Lipoprotein (BT_0586), Bacteroides thetaiotaomicron [Q8AA79]

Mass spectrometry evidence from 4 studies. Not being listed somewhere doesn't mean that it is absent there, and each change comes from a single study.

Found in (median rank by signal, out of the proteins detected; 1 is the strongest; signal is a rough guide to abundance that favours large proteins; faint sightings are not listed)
cultured cells — no. 940 of 1900 (1 study)

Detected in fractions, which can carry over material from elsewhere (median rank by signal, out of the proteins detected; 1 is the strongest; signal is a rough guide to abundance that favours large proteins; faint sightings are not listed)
cultured cells, outer membrane vesicles — no. 140 of 760 (1 study)
cultured cells, membranes — no. 640 of 3200 (1 study)

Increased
bamH deletion vs wild type, in total membrane fraction of Bacteroides thetaiotaomicron VPI-5482 cultured anaerobically in rich medium: 2.5x (n=3)
BT1221 (G6PDH) deletion vs wild type, in whole cells of Bacteroides thetaiotaomicron VPI-5482: 2.5x (n=6)

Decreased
rokA deletion in ppGpp0 background vs ppGpp0 alone, in whole cells of Bacteroides thetaiotaomicron VPI-5482: 3.7x (n=6)